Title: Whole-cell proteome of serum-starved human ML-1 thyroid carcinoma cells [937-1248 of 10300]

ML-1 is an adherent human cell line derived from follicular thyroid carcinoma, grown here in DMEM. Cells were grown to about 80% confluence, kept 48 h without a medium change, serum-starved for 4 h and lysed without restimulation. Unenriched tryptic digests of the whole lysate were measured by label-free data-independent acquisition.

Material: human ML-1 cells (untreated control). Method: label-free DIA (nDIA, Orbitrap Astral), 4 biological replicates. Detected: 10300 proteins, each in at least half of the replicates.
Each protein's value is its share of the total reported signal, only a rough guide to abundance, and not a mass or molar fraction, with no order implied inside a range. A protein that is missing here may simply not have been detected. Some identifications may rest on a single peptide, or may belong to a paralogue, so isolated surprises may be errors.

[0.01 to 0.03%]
- ABCE1
- ABCF1
- ACBD3
- ACSL3
- ADRM1
- ADSL
- AGK
- AIMP1
- AKR1A1
- ANXA11
- ANXA4
- AP1G1
- AP2M1
- AP3B1
- APEH
- ARF5
- ARL1
- ARL6IP5
- ARL8A
- ASAH1
- ASNS
- ATAD1
- ATAD3B
- ATOX1
- ATP5MK
- ATP5PF
- BAG3
- BAG6
- BCAM
- BCLAF1
- BLMH
- BUB3
- CARS1
- CBS
- CCAR2
- CCT6B
- CD59
- CDC37
- CEACAM5
- CHCHD3
- CHD4
- CHMP4B
- CIRBP
- CLNS1A
- COPG1
- COPG2
- COPS8
- CORO1B
- COX7C
- CSNK2B
- CTNNA1
- CTNND1
- CTSA
- CTSC
- CYFIP1
- CYFIP2
- DAP3
- DARS2
- DBNL
- DDAH1
- DDX19A
- DDX27
- DDX50
- DEK
- DIABLO
- DNAJA1
- DNAJC9
- DNM2
- DPY30
- DYNC1I2
- DYNC1LI2
- EBNA1BP2
- EDF1
- EHD3
- EIF1
- EIF1AY
- EIF1B
- EIF2S2
- EIF3L
- EIF4G3
- EML4
- ENO2
- ERAP1
- ERGIC1
- ERLIN2
- FAF2
- FAH
- FAM98B
- FARSB
- FBLL1
- FHL2
- FKBP9
- FXR2
- GAA
- GBA1
- GCLM
- GCN1
- GFUS
- GLB1
- GLOD4
- GNAI2
- GNAI3
- GNB1
- GNS
- GPX1
- GRB2
- GRHPR
- GRPEL1
- GSPT1
- GSS
- H1-10
- HDGFL2
- HLA-B
- HM13
- HMGN1
- HNRNPUL1
- HPCAL1
- HSD17B12
- IDI1
- IFITM3
- ISYNA1
- ITGB6
- IVD
- KIF5B
- KRR1
- KTN1
- LAMTOR1
- LARP1
- LBR
- LGSN
- LRPAP1
- LSM12
- LSM2
- MAPK8IP3
- MARCKSL1
- MCFD2
- MCM2
- MCM3
- MCM4
- MCM6
- ME2
- MGST3
- MOB1B
- MPST
- MRC2
- MRPS23
- MRTO4
- MTDH
- MTHFD2
- MYADM
- MYBBP1A
- MYDGF
- MYO1B
- NAGK
- NAPA
- NCBP1
- NDUFA10
- NDUFA13
- NDUFA4
- NDUFA8
- NDUFS1
- NIBAN2
- NNT
- NOLC1
- NOMO2
- NOP2
- NOP56
- NPC2
- NPLOC4
- NPM3
- NRAS
- NRDC
- NSDHL
- NSF
- NSFL1C
- NSUN2
- NT5E
- NUP107
- OXSR1
- PACSIN2
- PAFAH1B1
- PALLD
- PCDHB2
- PCK2
- PCNP
- PCYT1B
- PDCD5
- PDCD6
- PDHA1
- PDLIM5
- PES1
- PFDN1
- PFDN5
- PGLS
- PMM2
- PMPCA
- PMPCB
- PNN
- PON2
- PPM1G
- PPME1
- PRMT8
- PRPF6
- PRPF8
- PRPS1
- PRRC1
- PSAP
- PSMB4
- PSMD12
- PSMD8
- PSMD9
- PSPC1
- PTPN1
- PYHIN1
- QDPR
- RAB18
- RAB1A
- RAB21
- RAB35
- RAC1
- RANGAP1
- RBBP7
- RBM14
- REEP5
- RFC4
- RHOC
- RNPS1
- RO60
- RPA1
- RPL36AL
- RPL37A
- RSU1
- SARNP
- SBDS
- SCAMP3
- SCFD1
- SCRN1
- SEC13
- SEC24D
- SEC61B
- SERPINB6
- SET
- SF1
- SF3A1
- SKP1
- SLC16A1
- SLC1A5
- SLC25A1
- SLC25A24
- SLC25A4
- SNAP91
- SNRPE
- SNRPF
- SNRPGP15
- SNX1
- SNX6
- SOD2
- SORD
- SPCS2
- SRP54
- SRP68
- SRP72
- SRP9
- SRPRB
- SRRM2
- SRRT
- SRSF11
- STAG3
- STAU1
- STOML2
- STT3A
- SUCLG1
- SUGT1
- SUMF2
- TARS3
- TBCB
- TECR
- TES
- TFG
- THRAP3
- TIA1
- TIAL1
- TIMM13
- TLN2
- TM9SF3
- TMED7
- TMT1A
- TMX3
- TOMM22
- TOP2A
- TPT1
- TRA2B
- TTC1
- TWF2
- U2AF1
- U2SURP
- UBA2
- UBAP2L
- UBE2D2
- UBQLN1
- UBQLN2
- UFD1
- UGGT1
- UMPS
- UQCRFS1P1
- USP10
- VBP1
- VPS29
- WDR43
- XPNPEP1
- YBX3
- ZNF207